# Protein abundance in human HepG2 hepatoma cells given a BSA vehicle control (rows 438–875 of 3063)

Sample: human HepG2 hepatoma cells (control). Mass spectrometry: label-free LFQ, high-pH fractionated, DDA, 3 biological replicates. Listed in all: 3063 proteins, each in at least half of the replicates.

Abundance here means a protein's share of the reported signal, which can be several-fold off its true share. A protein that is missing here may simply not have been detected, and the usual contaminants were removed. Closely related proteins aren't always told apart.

| gene name | accession | amount (%) | detected in |
| --- | --- | --- | --- |
| G3BP1 | Q13283 | 0.053 | 3/3 |
| MAPRE1 | Q15691 | 0.053 | 3/3 |
| CDC37 | Q16543 | 0.053 | 3/3 |
| DLST | P36957 | 0.053 | 3/3 |
| CAD | P27708 | 0.053 | 3/3 |
| NDUFS1 | P28331 | 0.053 | 3/3 |
| RPL5 | P46777 | 0.053 | 3/3 |
| DBN1 | Q16643 | 0.053 | 3/3 |
| PSMD1 | Q99460 | 0.052 | 3/3 |
| C4B | P0C0L5 | 0.052 | 3/3 |
| GLO1 | Q04760 | 0.052 | 2/3 |
| API5 | Q9BZZ5 | 0.052 | 3/3 |
| SOD2 | P04179 | 0.052 | 3/3 |
| PC | P11498 | 0.052 | 3/3 |
| LMNB2 | Q03252 | 0.051 | 3/3 |
| GTF2I | P78347 | 0.051 | 3/3 |
| ILF2 | Q12905 | 0.051 | 3/3 |
| DDX1 | Q92499 | 0.051 | 3/3 |
| CORO1C | Q9ULV4 | 0.051 | 3/3 |
| PTMA | P06454 | 0.051 | 3/3 |
| ACTR3 | P61158 | 0.051 | 3/3 |
| HNRNPH3 | P31942 | 0.051 | 3/3 |
| RNH1 | P13489 | 0.05 | 3/3 |
| SNRPA1 | P09661 | 0.05 | 3/3 |
| ALYREF | Q86V81 | 0.05 | 3/3 |
| USO1 | O60763 | 0.05 | 3/3 |
| USP5 | P45974 | 0.05 | 3/3 |
| IARS2 | Q9NSE4 | 0.05 | 3/3 |
| PTGES3 | Q15185 | 0.05 | 3/3 |
| EIF4B | P23588 | 0.05 | 3/3 |
| FH | P07954 | 0.05 | 3/3 |
| VPS35 | Q96QK1 | 0.05 | 3/3 |
| ADH5 | P11766 | 0.05 | 3/3 |
| RBM39 | Q14498 | 0.049 | 3/3 |
| EIF3J | O75822 | 0.049 | 3/3 |
| CTNNB1 | P35222 | 0.049 | 3/3 |
| GPT2 | Q8TD30 | 0.049 | 3/3 |
| UTRN | P46939 | 0.049 | 3/3 |
| UGP2 | Q16851 | 0.049 | 3/3 |
| ELAVL1 | Q15717 | 0.049 | 3/3 |
| XPO1 | O14980 | 0.049 | 3/3 |
| EIF5B | O60841 | 0.049 | 3/3 |
| ACACA | Q13085 | 0.048 | 3/3 |
| DDB1 | Q16531 | 0.048 | 3/3 |
| HPD | P32754 | 0.048 | 3/3 |
| ATP5PD | O75947 | 0.048 | 3/3 |
| CAP1 | Q01518 | 0.048 | 3/3 |
| TM9SF4 | Q92544 | 0.048 | 3/3 |
| LMAN2 | Q12907 | 0.048 | 3/3 |
| SLC2A1 | P11166 | 0.048 | 3/3 |
| ACSL5 | Q9ULC5 | 0.048 | 3/3 |
| MCM4 | P33991 | 0.047 | 3/3 |
| FKBP3 | Q00688 | 0.047 | 3/3 |
| ACADM | P11310 | 0.047 | 3/3 |
| UPF1 | Q92900 | 0.047 | 3/3 |
| NAP1L4 | Q99733 | 0.047 | 3/3 |
| TAF15 | Q92804 | 0.047 | 3/3 |
| CAPRIN1 | Q14444 | 0.047 | 3/3 |
| AK4 | P27144 | 0.047 | 3/3 |
| PSMC3 | P17980 | 0.047 | 3/3 |
| EIF3E | P60228 | 0.047 | 3/3 |
| RANBP2 | P49792 | 0.047 | 3/3 |
| AKR1A1 | P14550 | 0.047 | 3/3 |
| APOE | P02649 | 0.047 | 3/3 |
| ACOT1/ACOT2 | Q86TX2 | 0.046 | 3/3 |
| FKBP4 | Q02790 | 0.046 | 3/3 |
| HNMT | P50135 | 0.046 | 3/3 |
| SLC2A3/SLC2A14 | P11169 | 0.046 | 3/3 |
| STOML2 | Q9UJZ1 | 0.046 | 3/3 |
| CLIC4 | Q9Y696 | 0.046 | 3/3 |
| CNN3 | Q15417 | 0.046 | 3/3 |
| DHCR7 | Q9UBM7 | 0.046 | 3/3 |
| NUCB1 | Q02818 | 0.046 | 3/3 |
| RAB7A | P51149 | 0.046 | 3/3 |
| FN1 | P02751 | 0.046 | 3/3 |
| PRPF6 | O94906 | 0.045 | 3/3 |
| PRPF40A | O75400 | 0.045 | 3/3 |
| AIMP1 | Q12904 | 0.045 | 3/3 |
| SSBP1 | Q04837 | 0.045 | 3/3 |
| UBA2 | Q9UBT2 | 0.045 | 3/3 |
| PCBP2 | Q15366 | 0.045 | 3/3 |
| MT-CO2 | P00403 | 0.044 | 3/3 |
| CTNNA1 | P35221 | 0.044 | 3/3 |
| IGF2BP3 | O00425 | 0.044 | 3/3 |
| CRYZ | Q08257 | 0.044 | 3/3 |
| RBBP4 | Q09028 | 0.044 | 2/3 |
| TOMM34 | Q15785 | 0.044 | 3/3 |
| BLVRA | P53004 | 0.044 | 3/3 |
| RUVBL2 | Q9Y230 | 0.044 | 3/3 |
| RPN2 | P04844 | 0.044 | 3/3 |
| UBE2V1 | Q13404 | 0.044 | 3/3 |
| MARS1 | P56192 | 0.044 | 3/3 |
| DPP4 | P27487 | 0.044 | 3/3 |
| SPR | P35270 | 0.043 | 3/3 |
| GAA | P10253 | 0.043 | 3/3 |
| LMO7 | Q8WWI1 | 0.043 | 3/3 |
| PCYT2 | Q99447 | 0.043 | 3/3 |
| SRSF2/SRSF8 | Q01130 | 0.043 | 3/3 |
| RPL11 | P62913 | 0.043 | 3/3 |
| APEH | P13798 | 0.043 | 3/3 |
| CCAR2 | Q8N163 | 0.042 | 3/3 |
| ABCF1 | Q8NE71 | 0.042 | 3/3 |
| FKBP10 | Q96AY3 | 0.042 | 3/3 |
| TOP1 | P11387 | 0.042 | 3/3 |
| PYCR1 | P32322 | 0.042 | 3/3 |
| MIX23 | Q4VC31 | 0.042 | 2/3 |
| MACF1 | Q9UPN3 | 0.042 | 3/3 |
| PFAS | O15067 | 0.042 | 3/3 |
| GLS | O94925 | 0.042 | 3/3 |
| ATP5MG | O75964 | 0.042 | 3/3 |
| SARNP | P82979 | 0.042 | 3/3 |
| DICER1 | Q9UPY3 | 0.042 | 3/3 |
| UQCRC2 | P22695 | 0.042 | 3/3 |
| HK2 | P52789 | 0.042 | 3/3 |
| ENO2 | P09104 | 0.041 | 3/3 |
| UQCRFS1/UQCRFS1P1 | P47985 | 0.041 | 3/3 |
| ERP44 | Q9BS26 | 0.041 | 3/3 |
| RPL34 | P49207 | 0.041 | 3/3 |
| SMC1A | Q14683 | 0.041 | 3/3 |
| BCAP31 | P51572 | 0.041 | 2/3 |
| SMC3 | Q9UQE7 | 0.041 | 3/3 |
| AIFM1 | O95831 | 0.041 | 3/3 |
| ATXN2L | Q8WWM7 | 0.041 | 3/3 |
| STRAP | Q9Y3F4 | 0.041 | 3/3 |
| CAPZB | P47756 | 0.041 | 3/3 |
| MPST | P25325 | 0.04 | 3/3 |
| PSMA6 | P60900 | 0.04 | 3/3 |
| PPP1CA | P62136 | 0.04 | 3/3 |
| TARS1 | P26639 | 0.04 | 3/3 |
| ACADSB | P45954 | 0.04 | 3/3 |
| TPM3 | P06753 | 0.04 | 3/3 |
| SKP1 | P63208 | 0.04 | 3/3 |
| RPL9 | P32969 | 0.04 | 3/3 |
| MKI67 | P46013 | 0.04 | 3/3 |
| SUMO2/SUMO3 | P61956 | 0.04 | 2/3 |
| LRRC47 | Q8N1G4 | 0.04 | 3/3 |
| RPL14 | P50914 | 0.04 | 3/3 |
| ASPH | Q12797 | 0.04 | 3/3 |
| PSMD13 | Q9UNM6 | 0.039 | 3/3 |
| SSR1 | P43307 | 0.039 | 3/3 |
| PFKL | P17858 | 0.039 | 3/3 |
| SNU13 | P55769 | 0.039 | 3/3 |
| TCEA1 | P23193 | 0.039 | 3/3 |
| ARPC1B | O15143 | 0.039 | 3/3 |
| RPL17 | P18621 | 0.039 | 3/3 |
| ABCE1 | P61221 | 0.039 | 3/3 |
| PSMB5 | P28074 | 0.039 | 3/3 |
| MAT1A | Q00266 | 0.039 | 3/3 |
| DHX15 | O43143 | 0.039 | 3/3 |
| ERGIC1 | Q969X5 | 0.039 | 3/3 |
| COPB1 | P53618 | 0.039 | 3/3 |
| ALDH5A1 | P51649 | 0.039 | 3/3 |
| SRRT | Q9BXP5 | 0.039 | 3/3 |
| MCCC2 | Q9HCC0 | 0.038 | 3/3 |
| IGF2BP2 | Q9Y6M1 | 0.038 | 3/3 |
| SFXN1 | Q9H9B4 | 0.038 | 3/3 |
| ASPSCR1 | Q9BZE9 | 0.038 | 3/3 |
| TCERG1 | O14776 | 0.038 | 3/3 |
| RPL23A | P62750 | 0.038 | 3/3 |
| SYNCRIP | O60506 | 0.038 | 3/3 |
| DCTN2 | Q13561 | 0.038 | 3/3 |
| ESYT1 | Q9BSJ8 | 0.038 | 3/3 |
| ESD | P10768 | 0.038 | 3/3 |
| DDX42 | Q86XP3 | 0.038 | 3/3 |
| GMDS | O60547 | 0.038 | 3/3 |
| NSF | P46459 | 0.038 | 3/3 |
| NUTF2 | P61970 | 0.038 | 2/3 |
| NAA15 | Q9BXJ9 | 0.037 | 3/3 |
| GALK1 | P51570 | 0.037 | 3/3 |
| BOLA2 | Q9H3K6 | 0.037 | 3/3 |
| ATP2A2 | P16615 | 0.037 | 3/3 |
| DPP3 | Q9NY33 | 0.037 | 3/3 |
| CAPZA1 | P52907 | 0.037 | 3/3 |
| DRG1 | Q9Y295 | 0.037 | 3/3 |
| DLD | P09622 | 0.037 | 3/3 |
| GSR | P00390 | 0.037 | 3/3 |
| GATD3 | P0DPI2 | 0.037 | 3/3 |
| GART | P22102 | 0.037 | 3/3 |
| RPL19 | P84098 | 0.036 | 2/3 |
| DHCR24 | Q15392 | 0.036 | 3/3 |
| COX5B | P10606 | 0.036 | 3/3 |
| YWHAH | Q04917 | 0.036 | 3/3 |
| H1-5 | P16401 | 0.036 | 3/3 |
| TUBA1B | P68363 | 0.036 | 3/3 |
| PDCD5 | O14737 | 0.036 | 3/3 |
| HMGCS1 | Q01581 | 0.036 | 3/3 |
| DTYMK | P23919 | 0.036 | 3/3 |
| PSMD4 | P55036 | 0.036 | 3/3 |
| STT3A | P46977 | 0.036 | 3/3 |
| DDX3X | O00571 | 0.035 | 3/3 |
| FTSJ3 | Q8IY81 | 0.035 | 3/3 |
| ARCN1 | P48444 | 0.035 | 3/3 |
| SEC22B | O75396 | 0.035 | 3/3 |
| EIF4H | Q15056 | 0.035 | 3/3 |
| IVD | P26440 | 0.035 | 3/3 |
| ERH | P84090 | 0.035 | 3/3 |
| ACTG2/ACTC1/ACTA2/… | P63267 | 0.035 | 2/3 |
| PSMA1 | P25786 | 0.035 | 3/3 |
| GLOD4 | Q9HC38 | 0.035 | 3/3 |
| RPRD1B | Q9NQG5 | 0.035 | 3/3 |
| PRPF19 | Q9UMS4 | 0.035 | 3/3 |
| BZW1 | Q7L1Q6 | 0.035 | 3/3 |
| RNASET2 | O00584 | 0.035 | 3/3 |
| DDX27 | Q96GQ7 | 0.035 | 3/3 |
| GLRX3 | O76003 | 0.035 | 3/3 |
| PPA1 | Q15181 | 0.035 | 3/3 |
| UBQLN1 | Q9UMX0 | 0.035 | 3/3 |
| LGALS3BP | Q08380 | 0.035 | 3/3 |
| PLOD1 | Q02809 | 0.035 | 3/3 |
| MYL6B | P14649 | 0.035 | 3/3 |
| FEN1 | P39748 | 0.034 | 3/3 |
| FKBP1A | P62942 | 0.034 | 2/3 |
| PRMT1 | Q99873 | 0.034 | 3/3 |
| GBE1 | Q04446 | 0.034 | 3/3 |
| NOP2 | P46087 | 0.034 | 3/3 |
| RPL35 | P42766 | 0.034 | 3/3 |
| USP7 | Q93009 | 0.034 | 3/3 |
| ATP6V1A | P38606 | 0.034 | 3/3 |
| EIF2A | Q9BY44 | 0.034 | 3/3 |
| PSMC1 | P62191 | 0.034 | 3/3 |
| DEK | P35659 | 0.034 | 3/3 |
| RPL36 | Q9Y3U8 | 0.034 | 2/3 |
| EIF3F | O00303 | 0.034 | 3/3 |
| EFHD2 | Q96C19 | 0.034 | 3/3 |
| RPS16 | P62249 | 0.034 | 3/3 |
| HSD17B4 | P51659 | 0.034 | 3/3 |
| SNX1 | Q13596 | 0.034 | 3/3 |
| SEC23A | Q15436 | 0.034 | 3/3 |
| DNM2 | P50570 | 0.034 | 3/3 |
| NANS | Q9NR45 | 0.033 | 3/3 |
| TPD52 | P55327 | 0.033 | 3/3 |
| CKAP5 | Q14008 | 0.033 | 3/3 |
| CDC5L | Q99459 | 0.033 | 3/3 |
| PPID | Q08752 | 0.033 | 3/3 |
| HMGB1/HMGB1P1 | P09429 | 0.033 | 3/3 |
| CES2 | O00748 | 0.033 | 3/3 |
| PES1 | O00541 | 0.033 | 3/3 |
| PSMB3 | P49720 | 0.033 | 3/3 |
| PCMT1 | P22061 | 0.033 | 3/3 |
| CZIB | Q9NWV4 | 0.033 | 3/3 |
| SUB1 | P53999 | 0.033 | 3/3 |
| PPP2CA | P67775 | 0.033 | 3/3 |
| OGFR | Q9NZT2 | 0.032 | 3/3 |
| DNAJB11 | Q9UBS4 | 0.032 | 3/3 |
| SART3 | Q15020 | 0.032 | 3/3 |
| NAT10 | Q9H0A0 | 0.032 | 3/3 |
| SNRPC | P09234 | 0.032 | 2/3 |
| RPS24 | P62847 | 0.032 | 2/3 |
| OAT | P04181 | 0.032 | 3/3 |
| SORD | Q00796 | 0.032 | 3/3 |
| CYCS | P99999 | 0.032 | 3/3 |
| PSMD12 | O00232 | 0.032 | 3/3 |
| LARP1 | Q6PKG0 | 0.032 | 3/3 |
| DDX18 | Q9NVP1 | 0.032 | 3/3 |
| SRPRB | Q9Y5M8 | 0.032 | 3/3 |
| MAP4K4 | O95819 | 0.032 | 3/3 |
| CHMP7 | Q8WUX9 | 0.032 | 3/3 |
| HIBADH | P31937 | 0.032 | 3/3 |
| PSMA4 | P25789 | 0.032 | 3/3 |
| XRN2 | Q9H0D6 | 0.032 | 3/3 |
| EIF3D | O15371 | 0.032 | 3/3 |
| SOD1 | P00441 | 0.032 | 2/3 |
| TSN | Q15631 | 0.032 | 3/3 |
| GRPEL1 | Q9HAV7 | 0.032 | 3/3 |
| ANPEP | P15144 | 0.031 | 3/3 |
| CLTB | P09497 | 0.031 | 3/3 |
| RPL10A | P62906 | 0.031 | 3/3 |
| MCM6 | Q14566 | 0.031 | 3/3 |
| SLC16A1 | P53985 | 0.031 | 2/3 |
| FUS | P35637 | 0.031 | 3/3 |
| ACAA1 | P09110 | 0.031 | 3/3 |
| APRT | P07741 | 0.031 | 2/3 |
| GGCT | O75223 | 0.031 | 3/3 |
| TBCB | Q99426 | 0.031 | 3/3 |
| HADH | Q16836 | 0.031 | 3/3 |
| TIMM44 | O43615 | 0.031 | 3/3 |
| CNN2 | Q99439 | 0.031 | 3/3 |
| EHHADH | Q08426 | 0.031 | 3/3 |
| DNAJA2 | O60884 | 0.031 | 3/3 |
| COX6C | P09669 | 0.031 | 2/3 |
| PYM1 | Q9BRP8 | 0.031 | 3/3 |
| CTNND1 | O60716 | 0.031 | 3/3 |
| PBDC1 | Q9BVG4 | 0.031 | 3/3 |
| MCM7 | P33993 | 0.03 | 3/3 |
| EBNA1BP2 | Q99848 | 0.03 | 3/3 |
| ELOB | Q15370 | 0.03 | 3/3 |
| SCP2 | P22307 | 0.03 | 3/3 |
| GOLGB1 | Q14789 | 0.03 | 3/3 |
| RBM25 | P49756 | 0.03 | 3/3 |
| RPS20 | P60866 | 0.03 | 3/3 |
| AP1B1 | Q10567 | 0.03 | 3/3 |
| PSMA2 | P25787 | 0.03 | 3/3 |
| PCCB | P05166 | 0.03 | 3/3 |
| PUF60 | Q9UHX1 | 0.03 | 3/3 |
| PYGB | P11216 | 0.03 | 3/3 |
| VAT1 | Q99536 | 0.03 | 3/3 |
| PSMC5 | P62195 | 0.03 | 3/3 |
| RPS17 | P08708 | 0.03 | 3/3 |
| ACSS1 | Q9NUB1 | 0.03 | 3/3 |
| EIF4G2 | P78344 | 0.03 | 3/3 |
| POLR2A | P24928 | 0.03 | 3/3 |
| SNRPD2 | P62316 | 0.03 | 3/3 |
| UBE2L3/UBE2L5 | P68036 | 0.03 | 3/3 |
| PSME3 | P61289 | 0.03 | 3/3 |
| MYL12A/MYL12B | P19105 | 0.03 | 3/3 |
| EIF4E | P06730 | 0.03 | 3/3 |
| ISYNA1 | Q9NPH2 | 0.03 | 3/3 |
| IRF2BP2 | Q7Z5L9 | 0.03 | 3/3 |
| CBX3 | Q13185 | 0.03 | 3/3 |
| KLC4 | Q9NSK0 | 0.03 | 3/3 |
| COLGALT1 | Q8NBJ5 | 0.029 | 3/3 |
| AHSA1 | O95433 | 0.029 | 3/3 |
| PDHB | P11177 | 0.029 | 3/3 |
| EPB41L2 | O43491 | 0.029 | 3/3 |
| SRP68 | Q9UHB9 | 0.029 | 3/3 |
| NUDT5 | Q9UKK9 | 0.029 | 3/3 |
| HP1BP3 | Q5SSJ5 | 0.029 | 3/3 |
| NSUN2 | Q08J23 | 0.029 | 3/3 |
| PRDX5 | P30044 | 0.029 | 3/3 |
| TMED9 | Q9BVK6 | 0.029 | 3/3 |
| DECR1 | Q16698 | 0.029 | 3/3 |
| GORASP2 | Q9H8Y8 | 0.029 | 3/3 |
| MTDH | Q86UE4 | 0.029 | 3/3 |
| TFRC | P02786 | 0.029 | 3/3 |
| TIMM13 | Q9Y5L4 | 0.028 | 3/3 |
| SMAP | O00193 | 0.028 | 3/3 |
| AKR7A2 | O43488 | 0.028 | 3/3 |
| ADAR | P55265 | 0.028 | 3/3 |
| SAFB | Q15424 | 0.028 | 3/3 |
| FAH | P16930 | 0.028 | 3/3 |
| U2AF2 | P26368 | 0.028 | 3/3 |
| NOP58 | Q9Y2X3 | 0.028 | 3/3 |
| SART1 | O43290 | 0.028 | 3/3 |
| FAM169A | Q9Y6X4 | 0.028 | 3/3 |
| MOV10 | Q9HCE1 | 0.028 | 3/3 |
| SNX5 | Q9Y5X3 | 0.028 | 3/3 |
| TXLNA | P40222 | 0.028 | 3/3 |
| PRMT5 | O14744 | 0.028 | 3/3 |
| RBM14 | Q96PK6 | 0.028 | 3/3 |
| TRIM25 | Q14258 | 0.028 | 3/3 |
| PGRMC1 | O00264 | 0.027 | 3/3 |
| ABAT | P80404 | 0.027 | 3/3 |
| SRSF3 | P84103 | 0.027 | 3/3 |
| LGALS1 | P09382 | 0.027 | 3/3 |
| RRP12 | Q5JTH9 | 0.027 | 3/3 |
| SUCLA2 | Q9P2R7 | 0.027 | 3/3 |
| SMC2 | O95347 | 0.027 | 3/3 |
| ARF1/ARF3 | P84077 | 0.027 | 2/3 |
| BCLAF1 | Q9NYF8 | 0.027 | 3/3 |
| MSH2 | P43246 | 0.027 | 3/3 |
| PABPC4 | Q13310 | 0.027 | 3/3 |
| NDUFA4 | O00483 | 0.027 | 2/3 |
| PARP1 | P09874 | 0.027 | 3/3 |
| GRHPR | Q9UBQ7 | 0.027 | 3/3 |
| GLG1 | Q92896 | 0.027 | 3/3 |
| HEXB | P07686 | 0.027 | 3/3 |
| DNAJC8 | O75937 | 0.027 | 3/3 |
| CHD4 | Q14839 | 0.027 | 3/3 |
| DDOST | P39656 | 0.027 | 3/3 |
| RAB5C | P51148 | 0.027 | 3/3 |
| PAPSS1 | O43252 | 0.027 | 3/3 |
| MCM5 | P33992 | 0.027 | 3/3 |
| UBR4 | Q5T4S7 | 0.026 | 3/3 |
| CES1 | P23141 | 0.026 | 3/3 |
| ASS1 | P00966 | 0.026 | 3/3 |
| ERLIN2 | O94905 | 0.026 | 3/3 |
| SUMO1/SUMO1P1 | P63165 | 0.026 | 2/3 |
| ANXA7 | P20073 | 0.026 | 3/3 |
| AP3B1 | O00203 | 0.026 | 3/3 |
| GEMIN5 | Q8TEQ6 | 0.026 | 3/3 |
| RPL32 | P62910 | 0.026 | 3/3 |
| AIMP2 | Q13155 | 0.026 | 3/3 |
| DBNL | Q9UJU6 | 0.026 | 3/3 |
| GIGYF2 | Q6Y7W6 | 0.026 | 3/3 |
| ECI2 | O75521 | 0.026 | 3/3 |
| PFDN6 | O15212 | 0.026 | 3/3 |
| EIF6 | P56537 | 0.026 | 3/3 |
| PRXL2A | Q9BRX8 | 0.026 | 3/3 |
| PSMA5 | P28066 | 0.026 | 3/3 |
| QPRT | Q15274 | 0.026 | 2/3 |
| ATAD3A | Q9NVI7 | 0.026 | 3/3 |
| CPLX2 | Q6PUV4 | 0.026 | 2/3 |
| MAT2B | Q9NZL9 | 0.026 | 3/3 |
| MSH6 | P52701 | 0.025 | 3/3 |
| LTA4H | P09960 | 0.025 | 3/3 |
| PMPCB | O75439 | 0.025 | 3/3 |
| AP1M1 | Q9BXS5 | 0.025 | 3/3 |
| IDE | P14735 | 0.025 | 3/3 |
| BAG6 | P46379 | 0.025 | 3/3 |
| ASL | P04424 | 0.025 | 3/3 |
| DAP3 | P51398 | 0.025 | 3/3 |
| SEC61B | P60468 | 0.025 | 3/3 |
| RANGAP1 | P46060 | 0.025 | 3/3 |
| TXNL1 | O43396 | 0.025 | 3/3 |
| HEBP1 | Q9NRV9 | 0.025 | 3/3 |
| HUWE1 | Q7Z6Z7 | 0.025 | 3/3 |
| MPI | P34949 | 0.025 | 3/3 |
| CDV3 | Q9UKY7 | 0.025 | 3/3 |
| AARS2 | Q5JTZ9 | 0.025 | 3/3 |
| NUP205 | Q92621 | 0.025 | 3/3 |
| CSDE1 | O75534 | 0.025 | 3/3 |
| NDUFA2 | O43678 | 0.025 | 3/3 |
| P4HA2 | O15460 | 0.025 | 3/3 |
| LAMC1 | P11047 | 0.025 | 3/3 |
| BAG2 | O95816 | 0.025 | 3/3 |
| SSR4 | P51571 | 0.025 | 3/3 |
| SEPTIN7 | Q16181 | 0.025 | 3/3 |
| AP2A1 | O95782 | 0.025 | 3/3 |
| KPNA2 | P52292 | 0.024 | 3/3 |
| SNRNP70 | P08621 | 0.024 | 3/3 |
| MTHFD1L | Q6UB35 | 0.024 | 3/3 |
| ATP5PF | P18859 | 0.024 | 3/3 |
| DDX6 | P26196 | 0.024 | 3/3 |
| RTRAF | Q9Y224 | 0.024 | 3/3 |
| LAD1 | O00515 | 0.024 | 3/3 |
| PLS3 | P13797 | 0.024 | 3/3 |
| DDX19A | Q9NUU7 | 0.024 | 3/3 |
| ACSF2 | Q96CM8 | 0.024 | 3/3 |
| HCFC1 | P51610 | 0.024 | 3/3 |
| NIPSNAP1 | Q9BPW8 | 0.024 | 3/3 |
| NOLC1 | Q14978 | 0.024 | 3/3 |
| DUT | P33316 | 0.024 | 3/3 |
| RAB10 | P61026 | 0.024 | 2/3 |
| PSMD8 | P48556 | 0.024 | 3/3 |
| COPS8 | Q99627 | 0.024 | 3/3 |
| ETF1 | P62495 | 0.024 | 3/3 |
| PNN | Q9H307 | 0.024 | 3/3 |
| ABCD3 | P28288 | 0.024 | 3/3 |
| NAPA | P54920 | 0.024 | 3/3 |
| SH3BGRL3 | Q9H299 | 0.024 | 3/3 |
| GNL3 | Q9BVP2 | 0.024 | 3/3 |
| FAM120A | Q9NZB2 | 0.024 | 3/3 |
| SLC25A1 | P53007 | 0.024 | 2/3 |
| RAD50 | Q92878 | 0.023 | 3/3 |
| DYNC1I2 | Q13409 | 0.023 | 3/3 |
| CMPK1 | P30085 | 0.023 | 3/3 |
| PSMB6 | P28072 | 0.023 | 3/3 |
| PDAP1 | Q13442 | 0.023 | 3/3 |